**ATF7 Cyclic AMP-dependent transcription factor ATF-7 in Gallus gallus [A0A1D5PF49]**

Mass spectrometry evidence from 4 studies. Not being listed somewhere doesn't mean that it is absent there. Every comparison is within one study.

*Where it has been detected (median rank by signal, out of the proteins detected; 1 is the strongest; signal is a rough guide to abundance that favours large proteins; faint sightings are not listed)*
bursa of Fabricius (Gallus gallus with Reticuloendotheliosis virus)	rank 2500 of 5600 (1 study)
midbrain	rank 2800 of 5800 (1 study)
DT40 cells	rank 4100 of 6100 (1 study)

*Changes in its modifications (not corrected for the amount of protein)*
T96 phosphorylation (A0A3Q2TVX7): 4 h incubation at 37.8 °C vs diapause — chicken embryos (blastoderm) — 1.3× lower (n=3)